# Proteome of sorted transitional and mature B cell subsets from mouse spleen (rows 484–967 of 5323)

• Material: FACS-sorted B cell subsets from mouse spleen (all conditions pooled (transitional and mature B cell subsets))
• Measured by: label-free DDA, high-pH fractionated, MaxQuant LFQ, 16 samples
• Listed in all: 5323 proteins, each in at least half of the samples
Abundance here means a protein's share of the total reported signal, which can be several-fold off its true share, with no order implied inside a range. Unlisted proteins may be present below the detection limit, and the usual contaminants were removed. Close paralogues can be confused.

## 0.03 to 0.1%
• Actl6a, Actin-like protein 6A
• Bin1, Myc box-dependent-interacting protein 1
• C1qbp, Complement component 1 Q subcomponent-binding protein, mitochondrial
• Capza1, F-actin-capping protein subunit alpha-1
• Cbx1, Chromobox protein homolog 1
• Ccar1, Cell division cycle and apoptosis regulator protein 1
• Ccar2, Cell cycle and apoptosis regulator protein 2
• Celf2, CUGBP Elav-like family member 2
• Clta, Clathrin light chain A
• Cnot1, CCR4-NOT transcription complex subunit 1
• Cox6b1, Cytochrome c oxidase subunit 6B1
• Cyb5r3, NADH-cytochrome b5 reductase 3
• Ddost, Dolichyl-diphosphooligosaccharide--protein glycosyltransferase 48 kDa subunit
• Ddx46, Probable ATP-dependent RNA helicase DDX46
• Ddx6, Probable ATP-dependent RNA helicase DDX6
• Eci1, Enoyl-CoA delta isomerase 1, mitochondrial
• Eif2s1, Eukaryotic translation initiation factor 2 subunit 1
• Eif2s2, Eukaryotic translation initiation factor 2 subunit 2
• Eif3c, Eukaryotic translation initiation factor 3 subunit C
• Eif3l, Eukaryotic translation initiation factor 3 subunit L
• Erp29, Endoplasmic reticulum resident protein 29
• Ewsr1, RNA-binding protein EWS
• Farsb, Phenylalanine--tRNA ligase beta subunit
• Fasn, Fatty acid synthase
• Fcrla, Fc receptor-like A
• Fth1, Ferritin heavy chain
• Fus, RNA-binding protein FUS
• Glod4, Glyoxalase domain-containing protein 4
• Gpd2, Glycerol-3-phosphate dehydrogenase, mitochondrial
• Grb2, Growth factor receptor-bound protein 2
• H2bc26/H2bu2, Histone H2B type 3-B
• Hip1r, Huntingtin-interacting protein 1-related protein
• Hnrnph1, Heterogeneous nuclear ribonucleoprotein H
• Idh2, Isocitrate dehydrogenase [NADP], mitochondrial
• Idh3a, Isocitrate dehydrogenase [NAD] subunit alpha, mitochondrial
• Ilf2, Interleukin enhancer-binding factor 2
• Ipo5, Importin-5
• Khdrbs1, KH domain-containing, RNA-binding, signal transduction-associated protein 1
• Luc7l2, Putative RNA-binding protein Luc7-like 2
• Magoh/Magohb, Protein mago nashi homolog
• Mapre1, Microtubule-associated protein RP/EB family member 1
• Ndufa4, Cytochrome c oxidase subunit NDUFA4
• Pafah1b3, Platelet-activating factor acetylhydrolase IB subunit alpha1
• Pdcd4, Programmed cell death protein 4
• Pdia6, Protein disulfide-isomerase A6
• Pitpna, Phosphatidylinositol transfer protein alpha isoform
• Polr2b, DNA-directed RNA polymerase II subunit RPB2
• Prkcb, Protein kinase C beta type
• Psma2, Proteasome subunit alpha type-2
• Psma5, Proteasome subunit alpha type-5
• Psmb8, Proteasome subunit beta type-8
• Psmc1, 26S proteasome regulatory subunit 4
• Psmc2, 26S proteasome regulatory subunit 7
• Psmc3, 26S proteasome regulatory subunit 6A
• Psmc5, 26S proteasome regulatory subunit 8
• Psmd6, 26S proteasome non-ATPase regulatory subunit 6
• Ptbp3, Polypyrimidine tract-binding protein 3
• Pygb, Glycogen phosphorylase, brain form
• Rab10, Ras-related protein Rab-10
• Rab14, Ras-related protein Rab-14
• Rad21, Double-strand-break repair protein rad21 homolog
• Rars1, Arginine--tRNA ligase, cytoplasmic
• Rbm25, RNA-binding protein 25
• Rbm39, RNA-binding protein 39
• Rcc1, Regulator of chromosome condensation
• Rigi, Antiviral innate immune response receptor RIG-I
• Rpa1, Replication protein A 70 kDa DNA-binding subunit
• Rpl12, Large ribosomal subunit protein uL11
• Rpl13a, Large ribosomal subunit protein uL13
• Rpl28, Large ribosomal subunit protein eL28
• Rpl31, Large ribosomal subunit protein eL31
• Rpl35a, Large ribosomal subunit protein eL33
• Rpl9, Large ribosomal subunit protein uL6
• Rps15a, Small ribosomal subunit protein uS8
• Rps17, Small ribosomal subunit protein eS17
• Rps26, Small ribosomal subunit protein eS26
• Rps5, Small ribosomal subunit protein uS7
• Sae1, SUMO-activating enzyme subunit 1
• Sars1, Serine--tRNA ligase, cytoplasmic
• Septin1, Septin-1
• Sf3a3, Splicing factor 3A subunit 3
• Smu1, WD40 repeat-containing protein SMU1
• Snrnp70, U1 small nuclear ribonucleoprotein 70 kDa
• Snrpa, U1 small nuclear ribonucleoprotein A
• Snu13, NHP2-like protein 1
• Sp100, Nuclear autoantigen Sp-100
• Srrm2, Serine/arginine repetitive matrix protein 2
• Srsf7, Serine/arginine-rich splicing factor 7
• Stk10, Serine/threonine-protein kinase 10
• Sucla2, Succinate--CoA ligase [ADP-forming] subunit beta, mitochondrial
• Taf15, TAF15 RNA polymerase II, TATA box binding protein (TBP)-associated factor
• Tap1, Antigen peptide transporter 1
• Tcea1, Transcription elongation factor A protein 1
• Tcerg1, Transcription elongation regulator 1
• Ube2l3, Ubiquitin-conjugating enzyme E2 L3
• Ube2v2, Ubiquitin-conjugating enzyme E2 variant 2
• Uqcrc2, Cytochrome b-c1 complex subunit 2, mitochondrial
• Vasp, Vasodilator-stimulated phosphoprotein
• Vav1, Proto-oncogene vav
• Vrk1, Serine/threonine-protein kinase VRK1
• Xrn2, 5'-3' exoribonuclease 2
• Ywhag, 14-3-3 protein gamma

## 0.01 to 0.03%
• Aars1, Alanine--tRNA ligase, cytoplasmic
• Abce1, ATP-binding cassette sub-family E member 1
• Acad9, Complex I assembly factor ACAD9, mitochondrial
• Acads, Short-chain specific acyl-CoA dehydrogenase, mitochondrial
• Acadvl, Very long-chain specific acyl-CoA dehydrogenase, mitochondrial
• Acap1, Arf-GAP with coiled-coil, ANK repeat and PH domain-containing protein 1
• Acot2, Acyl-coenzyme A thioesterase 2, mitochondrial
• Acss1, Acetyl-coenzyme A synthetase 2-like, mitochondrial
• Actr1a, Alpha-centractin
• Add1, Alpha-adducin
• Add3, Gamma-adducin
• Adprh, ADP-ribosylhydrolase ARH1
• Adsl, Adenylosuccinate lyase
• Ago2, Protein argonaute-2
• Ahsa1, Activator of 90 kDa heat shock protein ATPase homolog 1
• Aifm1, Apoptosis-inducing factor 1, mitochondrial
• Ak2, Adenylate kinase 2, mitochondrial
• Akr1a1, Aldo-keto reductase family 1 member A1
• Ankfy1, Rabankyrin-5
• Ankrd44, Serine/threonine-protein phosphatase 6 regulatory ankyrin repeat subunit B
• Anp32e, Acidic leucine-rich nuclear phosphoprotein 32 family member E
• Anxa11, Annexin A11
• Anxa5, Annexin A5
• Anxa7, Annexin A7
• Ap1g1, AP-1 complex subunit gamma-1
• Ap1m1, AP-1 complex subunit mu-1
• Ap2a1, AP-2 complex subunit alpha-1
• Ap2b1, AP-2 complex subunit beta
• Arap1, Arf-GAP with Rho-GAP domain, ANK repeat and PH domain-containing protein 1
• Arcn1, Coatomer subunit delta
• Arhgap30, Rho GTPase-activating protein 30
• Arhgap4, Rho GTPase activating protein 4
• Arhgef6, Rho guanine nucleotide exchange factor 6
• Arid1a, AT-rich interactive domain-containing protein 1A
• Arpc5, Actin-related protein 2/3 complex subunit 5
• Arpc5l, Actin-related protein 2/3 complex subunit 5-like protein
• Atp1a1, Sodium/potassium-transporting ATPase subunit alpha-1
• Atp5me, ATP synthase F(0) complex subunit e, mitochondrial
• Atp5mf, ATP synthase F(0) complex subunit f, mitochondrial
• Atp5mg, ATP synthase F(0) complex subunit g, mitochondrial
• Atp6v1a, V-type proton ATPase catalytic subunit A
• Atp6v1b2, V-type proton ATPase subunit B, brain isoform
• Atrx, Transcriptional regulator ATRX
• Bclaf1, Bcl-2-associated transcription factor 1
• Blmh, Bleomycin hydrolase
• Brd4, Bromodomain-containing protein 4
• Bri3bp, BRI3-binding protein
• Btk, Tyrosine-protein kinase BTK
• Bub3, Mitotic checkpoint protein BUB3
• Bzw1, eIF5-mimic protein 2
• C2cd2l, Phospholipid transfer protein C2CD2L
• Cacybp, Calcyclin-binding protein
• Calm3/Calm2/Calm1, Calmodulin-3
• Calu, Calumenin
• Camk2d, Calcium/calmodulin-dependent protein kinase type II subunit delta
• Cbx5, Chromobox protein homolog 5
• Cd79a, B-cell antigen receptor complex-associated protein alpha chain
• Cdc37, Hsp90 co-chaperone Cdc37
• Cherp, Calcium homeostasis endoplasmic reticulum protein
• Chordc1, Cysteine and histidine-rich domain-containing protein 1
• Clint1, Clathrin interactor 1
• Cmtr1, Cap-specific mRNA (nucleoside-2'-O-)-methyltransferase 1
• Cndp2, Cytosolic non-specific dipeptidase
• Cnn3, Calponin-3
• Copb2, Coatomer subunit beta'
• Copg1, Coatomer subunit gamma-1
• Copg2, Coatomer subunit gamma-2
• Coro1c, Coronin-1C
• Cpne1, Copine-1
• Cpsf2, Cleavage and polyadenylation specificity factor subunit 2
• Cpsf3, Cleavage and polyadenylation specificity factor subunit 3
• Cpsf6, Cleavage and polyadenylation specificity factor subunit 6
• Cpt1a, Carnitine O-palmitoyltransferase 1, liver isoform
• Csrp1, Cysteine and glycine-rich protein 1
• Cyc1, Cytochrome c1, heme protein, mitochondrial
• Dctn1, Dynactin subunit 1
• Dctn2, Dynactin subunit 2
• Ddt, D-dopachrome decarboxylase
• Ddx23, Probable ATP-dependent RNA helicase DDX23
• Ddx39a, ATP-dependent RNA helicase DDX39A
• Ddx42, ATP-dependent RNA helicase DDX42
• Dffa, DNA fragmentation factor subunit alpha
• Diaph1, Protein diaphanous homolog 1
• Dis3, Exosome complex exonuclease RRP44
• Dlat, Dihydrolipoyllysine-residue acetyltransferase component of pyruvate dehydrogenase complex, mitochondrial
• Dlst, Dihydrolipoyllysine-residue succinyltransferase component of 2-oxoglutarate dehydrogenase complex, mitochondrial
• Dnaja2, DnaJ homolog subfamily A member 2
• Dnajc13, DnaJ heat shock protein family (Hsp40) member C13
• Dnajc7, DnaJ homolog subfamily C member 7
• Dnajc8, DnaJ homolog subfamily C member 8
• Dnmt1, DNA (cytosine-5)-methyltransferase 1
• Dnpep, Aspartyl aminopeptidase
• Dock10, Dedicator of cytokinesis protein 10
• Dock11, Dedicator of cytokinesis protein 11
• Dsp, Desmoplakin
• Edc4, Enhancer of mRNA-decapping protein 4
• Eef1b, Elongation factor 1-beta
• Ehd4, EH domain-containing protein 4
• Eif3e, Eukaryotic translation initiation factor 3 subunit E
• Eif3g, Eukaryotic translation initiation factor 3 subunit G
• Eif3m, Eukaryotic translation initiation factor 3 subunit M
• Eif4b, Eukaryotic translation initiation factor 4B
• Eif4g1, Eukaryotic translation initiation factor 4 gamma 1
• Eif5, Eukaryotic translation initiation factor 5
• Epb41l2, Band 4.1-like protein 2
• Erap1, Endoplasmic reticulum aminopeptidase 1
• Erh, Enhancer of rudimentary homolog
• Erp44, Endoplasmic reticulum resident protein 44
• Etf1, Eukaryotic peptide chain release factor subunit 1
• Evl, Ena/VASP-like protein
• Exosc10, Exosome complex component 10
• Fam107b, Protein FAM107B
• Farsa, Phenylalanine--tRNA ligase alpha subunit
• Fau, Ubiquitin-like FUBI-ribosomal protein eS30 fusion protein
• Fbll1, RNA 2'-O-methyltransferase FBLL1
• Fen1, Flap endonuclease 1
• Fkbp3, Peptidyl-prolyl cis-trans isomerase FKBP3
• Ftl1, Ferritin light chain 1
• G6pdx, Glucose-6-phosphate 1-dehydrogenase X
• Gabpa, GA-binding protein alpha chain
• Gar1, H/ACA ribonucleoprotein complex subunit 1
• Gars1, Glycine--tRNA ligase
• Gart, Trifunctional purine biosynthetic protein adenosine-3
• Gatd3, Glutamine amidotransferase-like class 1 domain-containing protein 3, mitochondrial
• Gcn1, Stalled ribosome sensor GCN1
• Gimap7, GTPase, IMAP family member 7
• Gimap8, GTPase IMAP family member 8
• Glg1, Golgi apparatus protein 1
• Gmfg, Glia maturation factor gamma
• Gmps, GMP synthase [glutamine-hydrolyzing]
• Got1, Aspartate aminotransferase, cytoplasmic
• Grhpr, Glyoxylate reductase/hydroxypyruvate reductase
• Grk2, Beta-adrenergic receptor kinase 1
• Gstp1/Gstp2, Glutathione S-transferase P 1
• Gtf2b, Transcription initiation factor IIB
• Gtpbp4, GTP-binding protein 4
• Gvin1, Interferon-induced very large GTPase 1
• H2ax, Histone H2AX
• Hars1, Histidine--tRNA ligase, cytoplasmic
• Heatr1, HEAT repeat-containing protein 1
• Hint1, Adenosine 5'-monophosphoramidase HINT1
• Hk1, Hexokinase-1
• Hmgn2, Non-histone chromosomal protein HMG-17
• Hmgn5, High mobility group nucleosome-binding domain-containing protein 5
• Hmox2, Heme oxygenase 2
• Hnrnpdl, Heterogeneous nuclear ribonucleoprotein D-like
• Hprt1, Hypoxanthine-guanine phosphoribosyltransferase
• Hsd17b10, 3-hydroxyacyl-CoA dehydrogenase type-2
• Hsph1, Heat shock protein 105 kDa
• Huwe1, E3 ubiquitin-protein ligase HUWE1
• Iars1, Isoleucine--tRNA ligase, cytoplasmic
• Iars2, Isoleucine--tRNA ligase, mitochondrial
• Idh3b, Isocitrate dehydrogenase
• Ifi203, Interferon-activable protein 203
• Igkc, Immunoglobulin kappa constant
• Ik, Protein Red
• Ikzf1, DNA-binding protein Ikaros
• Itpr2, Inositol 1,4,5-trisphosphate-gated calcium channel ITPR2
• Ivd, Isovaleryl-CoA dehydrogenase, mitochondrial
• Kars1, Lysine--tRNA ligase
• Kctd12, BTB/POZ domain-containing protein KCTD12
• Kif5b, Kinesin-1 heavy chain
• Lasp1, LIM and SH3 domain protein 1
• Letm1, Mitochondrial proton/calcium exchanger protein
• Lman2, Vesicular integral-membrane protein VIP36
• Lnpep, Leucyl-cystinyl aminopeptidase
• Lonp1, Lon protease homolog, mitochondrial
• Lpxn, Leupaxin
• Lrrc59, Leucine-rich repeat-containing protein 59
• Lyn, Tyrosine-protein kinase Lyn
• M6pr, Cation-dependent mannose-6-phosphate receptor
• Macf1, Microtubule-actin cross-linking factor 1, isoforms 1/2/3/4
• Map2k1, Dual specificity mitogen-activated protein kinase kinase 1
• Map4k1, Mitogen-activated protein kinase kinase kinase kinase 1
• Mapk1, Mitogen-activated protein kinase 1
• Mars1, Methionine--tRNA ligase, cytoplasmic
• Mat2a, S-adenosylmethionine synthase isoform type-2
• Mbnl1, Muscleblind-like protein 1
• Mcm2, DNA replication licensing factor MCM2
• Mcm4, DNA replication licensing factor MCM4
• Mcm5, DNA replication licensing factor MCM5
• Mcm6, DNA replication licensing factor MCM6
• Mcm7, DNA replication licensing factor MCM7
• Me2, NAD-dependent malic enzyme, mitochondrial
• Mical1, [F-actin]-monooxygenase MICAL1
• Mtap, S-methyl-5'-thioadenosine phosphorylase
• Mtch2, Mitochondrial carrier homolog 2
• Mtdh, Protein LYRIC
• Mtrex, Exosome RNA helicase MTR4
• Myh14, Myosin-14
• Myo18a, Unconventional myosin-XVIIIa
• Myo1e, Unconventional myosin-Ie
• Mzb1, Marginal zone B- and B1-cell-specific protein
• Nans, N-acetylneuraminate-9-phosphate synthase
• Nap1l4, Nucleosome assembly protein 1-like 4
• Napa, Alpha-soluble NSF attachment protein
• Nars1, Asparagine--tRNA ligase, cytoplasmic
• Nasp, Nuclear autoantigenic sperm protein
• Ncbp1, Nuclear cap-binding protein subunit 1
• Ncf1, Neutrophil cytosol factor 1
• Ncf4, Neutrophil cytosol factor 4
• Ndufa10, NADH dehydrogenase [ubiquinone] 1 alpha subcomplex subunit 10, mitochondrial
• Ndufa8, NADH dehydrogenase [ubiquinone] 1 alpha subcomplex subunit 8
• Ndufa9, NADH dehydrogenase [ubiquinone] 1 alpha subcomplex subunit 9, mitochondrial
• Ndufs2, NADH dehydrogenase [ubiquinone] iron-sulfur protein 2, mitochondrial
• Ndufs3, NADH dehydrogenase [ubiquinone] iron-sulfur protein 3, mitochondrial
• Ndufv1, NADH dehydrogenase [ubiquinone] flavoprotein 1, mitochondrial
• Nfkb1, Nuclear factor NF-kappa-B p105 subunit
• Nfkb2, Nuclear factor NF-kappa-B p100 subunit
• Nherf1, Na(+)/H(+) exchange regulatory cofactor NHE-RF1
• Npepps, Puromycin-sensitive aminopeptidase
• Nsun2, RNA cytosine C(5)-methyltransferase NSUN2
• Nucks1, Nuclear ubiquitous casein and cyclin-dependent kinase substrate 1
• Nup155, Nuclear pore complex protein Nup155
• Nup205, Nucleoporin 205
• Nup93, Nuclear pore complex protein Nup93
• Nup98, Nuclear pore complex protein Nup98-Nup96
• Nxf1, Nuclear RNA export factor 1
• Oat, Ornithine aminotransferase, mitochondrial
• Ola1, Obg-like ATPase 1
• Ostf1, Osteoclast-stimulating factor 1
• Otub1, Ubiquitin thioesterase OTUB1
• P01881, Ig delta chain C region secreted form
• Pabpn1, Polyadenylate-binding protein 2
• Pafah1b1, Platelet-activating factor acetylhydrolase IB subunit beta
• Paics, Bifunctional phosphoribosylaminoimidazole carboxylase/phosphoribosylaminoimidazole succinocarboxamide synthetase
• Pax5, Paired box protein Pax-5
• Pck2, Phosphoenolpyruvate carboxykinase [GTP], mitochondrial
• Pcna, Proliferating cell nuclear antigen
• Pdha1, Pyruvate dehydrogenase E1 component subunit alpha, somatic form, mitochondrial
• Pdhb, Pyruvate dehydrogenase E1 component subunit beta, mitochondrial
• Pfkl, ATP-dependent 6-phosphofructokinase, liver type
• Pgm2, Phosphopentomutase
• Pik3ap1, Phosphoinositide 3-kinase adapter protein 1
• Plaa, Phospholipase A-2-activating protein
• Plec, Plectin
• Plek, Pleckstrin
• Plrg1, Pleiotropic regulator 1
• Pnkp, Bifunctional polynucleotide phosphatase/kinase
• Pnn, Pinin
• Pold1, DNA polymerase delta catalytic subunit
• Poldip3, Polymerase delta-interacting protein 3
• Ppa1, Inorganic pyrophosphatase
• Ppid, Peptidyl-prolyl cis-trans isomerase D
• Ppm1g, Protein phosphatase 1G
• Ppp1r18, Phostensin
• Ppp1r7, Protein phosphatase 1 regulatory subunit 7
• Ppp2cb, Serine/threonine-protein phosphatase 2A catalytic subunit beta isoform
• Ppp3ca, Protein phosphatase 3 catalytic subunit alpha
• Prkacb, cAMP-dependent protein kinase catalytic subunit beta
• Prkar1a, cAMP-dependent protein kinase type I-alpha regulatory subunit
• Prkcd, Protein kinase C delta type
• Prkcsh, Glucosidase 2 subunit beta
• Prkd2, Serine/threonine-protein kinase D2
• Prpf31, U4/U6 small nuclear ribonucleoprotein Prp31
• Prpf40a, Pre-mRNA-processing factor 40 homolog A
• Prpf6, Pre-mRNA-processing factor 6
• Prpsap2, Phosphoribosyl pyrophosphate synthase-associated protein 2
• Psmb1, Proteasome subunit beta type-1
• Psmb2, Proteasome subunit beta type-2
• Psmb3, Proteasome subunit beta type-3
• Psmb4, Proteasome subunit beta type-4
• Psmc4, 26S proteasome regulatory subunit 6B
• Psmc6, 26S proteasome regulatory subunit 10B
• Psmd12, 26S proteasome non-ATPase regulatory subunit 12
• Psmd13, 26S proteasome non-ATPase regulatory subunit 13
• Psmd5, 26S proteasome non-ATPase regulatory subunit 5
• Pspc1, Paraspeckle component 1
• Ptges3, Prostaglandin E synthase 3
• Ptpa, Serine/threonine-protein phosphatase 2A activator
• Ptpn1, Tyrosine-protein phosphatase non-receptor type 1
• Purb, Transcriptional regulator protein Pur-beta
• Pycard, Apoptosis-associated speck-like protein containing a CARD
• Qars1, Glutamine--tRNA ligase
• Rab1a, Ras-related protein Rab-1A
• Rab1b, Ras-related protein Rab-1B
• Rab21, Ras-related protein Rab-21
• Rab2a, Ras-related protein Rab-2A
• Rab8a, Ras-related protein Rab-8A
• Rad23b, UV excision repair protein RAD23 homolog B
• Ranbp1, Ran-specific GTPase-activating protein
• Ranbp3, Ran-binding protein 3
• Rangap1, Ran GTPase-activating protein 1
• Rasa3, Ras GTPase-activating protein 3
• Rassf2, Ras association domain-containing protein 2
• Rbbp7, Histone-binding protein RBBP7
• Rbm3, RNA-binding protein 3
• Rel, Proto-oncogene c-Rel
• Rnf213, E3 ubiquitin-protein ligase RNF213
• Rpl15, Large ribosomal subunit protein eL15
• Rpl18, Large ribosomal subunit protein eL18
• Rpl19, Large ribosomal subunit protein eL19
• Rpl24, Large ribosomal subunit protein eL24
• Rpl27a, Large ribosomal subunit protein uL15
• Rpl29, Large ribosomal subunit protein eL29
• Rpl32, Large ribosomal subunit protein eL32
• Rpl37a, Large ribosomal subunit protein eL43
• Rpl38, Large ribosomal subunit protein eL38
• Rprd1b, Regulation of nuclear pre-mRNA domain-containing protein 1B
• Rps21, Small ribosomal subunit protein eS21
• Rps27, Small ribosomal subunit protein eS27
• Rps28, Small ribosomal subunit protein eS28
• Rps8, Small ribosomal subunit protein eS8
• Rrbp1, Ribosome-binding protein 1
• Safb2, Scaffold attachment factor B2
• Samm50, Sorting and assembly machinery component 50 homolog
• Sap18, Histone deacetylase complex subunit SAP18
• Sart1, U4/U6.U5 tri-snRNP-associated protein 1
• Sash3, SAM and SH3 domain-containing protein 3
• Sbds, Ribosome maturation protein SBDS
• Sec31a, Protein transport protein Sec31A
• Sec61a1, Protein transport protein Sec61 subunit alpha isoform 1
• Selenoh, Selenoprotein H
• Septin6, Septin-6
• Septin7, Septin-7
• Sf1, Splicing factor 1
• Sh3bgrl3, SH3 domain-binding glutamic acid-rich-like protein 3
• Sh3kbp1, SH3 domain-containing kinase-binding protein 1
• Sin3a, Paired amphipathic helix protein Sin3a
• Sipa1, Signal-induced proliferation-associated protein 1
• Slc25a4, ADP/ATP translocase 1
• Smarcd2, SWI/SNF-related matrix-associated actin-dependent regulator of chromatin subfamily D member 2
• Snrnp40, U5 small nuclear ribonucleoprotein 40 kDa protein
• Snrpa1, U2 small nuclear ribonucleoprotein A'
• Snrpd1, Small nuclear ribonucleoprotein Sm D1
• Snw1, SNW domain-containing protein 1
• Sod2, Superoxide dismutase [Mn], mitochondrial
• Son, Protein SON
• Spcs2, Signal peptidase complex subunit 2
• Sri, Sorcin
• Srsf4, Serine/arginine-rich splicing factor 4
• Srsf5, Serine/arginine-rich splicing factor 5
• Stag2, Cohesin subunit SA-2
• Stk24, Serine/threonine-protein kinase 24
• Strap, Serine-threonine kinase receptor-associated protein
• Strbp, Spermatid perinuclear RNA-binding protein
• Strn, Striatin
• Suclg1, Succinate--CoA ligase [ADP/GDP-forming] subunit alpha, mitochondrial
• Suclg2, Succinate--CoA ligase [GDP-forming] subunit beta, mitochondrial
• Supt6h, Transcription elongation factor SPT6
• Sympk, Symplekin
• Tap2, Antigen peptide transporter 2
• Tars1, Threonine--tRNA ligase 1, cytoplasmic
• Tfam, Transcription factor A, mitochondrial
• Thoc2, THO complex subunit 2
• Thop1, Thimet oligopeptidase
• Thumpd1, THUMP domain-containing protein 1
• Tma7, Translation machinery-associated protein 7
• Tmed10, Transmembrane emp24 domain-containing protein 10
• Tmod3, Tropomodulin-3
• Tmx3, Protein disulfide-isomerase TMX3
• Tnpo1, Transportin-1
• Tomm34, Mitochondrial import receptor subunit TOM34
• Tomm70, Mitochondrial import receptor subunit TOM70
• Tpp2, Tripeptidyl-peptidase 2
• Tra2b, Transformer-2 protein homolog beta
• Trap1, Heat shock protein 75 kDa, mitochondrial
• Trip12, E3 ubiquitin-protein ligase TRIP12
• Trnt1, CCA tRNA nucleotidyltransferase 1, mitochondrial
• Tuba4a, Tubulin alpha-4A chain
• Txndc5, Thioredoxin domain-containing protein 5
• Txnl1, Thioredoxin-like protein 1
• U2surp, U2 snRNP-associated SURP motif-containing protein
• Uba6, Ubiquitin-like modifier-activating enzyme 6
• Ublcp1, Ubiquitin-like domain-containing CTD phosphatase 1
• Upf1, Regulator of nonsense transcripts 1
• Uqcrb, Cytochrome b-c1 complex subunit 7
• Uqcrfs1, Cytochrome b-c1 complex subunit Rieske, mitochondrial
• Uso1, General vesicular transport factor p115
• Usp14, Ubiquitin carboxyl-terminal hydrolase 14
• Usp39, Ubiquitin carboxyl-terminal hydrolase 39
• Usp9x, Ubiquitin carboxyl-terminal hydrolase 9X
• Vcl, Vinculin
• Vdac3, Non-selective voltage-gated ion channel VDAC3
• Vps35, Vacuolar protein sorting-associated protein 35
• Vps52, Vacuolar protein sorting-associated protein 52 homolog
• Wars1, Tryptophan--tRNA ligase, cytoplasmic
• Was, Actin nucleation-promoting factor WAS
• Ybx1, Y-box-binding protein 1
• Ywhah, 14-3-3 protein eta
• Ywhaq, 14-3-3 protein theta
• Znf207, BUB3-interacting and GLEBS motif-containing protein ZNF207